RNA helicase (DDX3X), Oryctolagus cuniculus

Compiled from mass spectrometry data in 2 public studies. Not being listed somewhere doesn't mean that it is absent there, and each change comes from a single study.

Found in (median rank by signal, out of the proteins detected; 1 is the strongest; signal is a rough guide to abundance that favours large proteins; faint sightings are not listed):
• heart left ventricle: no. 480 of 4300 (1 study)
• liver (Oryctolagus cuniculus with Rabbit haemorrhagic disease virus): no. 570 of 1200 (1 study)
• liver: no. 650 of 1100 (1 study)